Cavia porcellus RAB7A (Uncharacterized protein)

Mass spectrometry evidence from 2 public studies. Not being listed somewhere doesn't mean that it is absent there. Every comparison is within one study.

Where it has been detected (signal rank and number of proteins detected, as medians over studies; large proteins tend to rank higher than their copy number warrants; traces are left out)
• choroid — #670 of 6700 (1 study)
• sclera — #650 of 6100 (1 study)
• cochlea — #310 of 1300 (1 study)
• retina — #890 of 6600 (1 study)